Spag6l Sperm-associated antigen 6, Rattus norvegicus

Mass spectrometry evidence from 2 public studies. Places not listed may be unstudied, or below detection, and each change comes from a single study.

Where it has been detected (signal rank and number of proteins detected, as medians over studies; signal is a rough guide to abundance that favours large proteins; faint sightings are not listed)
- testis | #2600 of 5600 (1 study)
- neurointermediate lobe of pituitary | #5400 of 7800 (1 study)

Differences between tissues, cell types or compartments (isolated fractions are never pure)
- testis vs kidney [Rattus norvegicus]: quantified only in testis (n=4)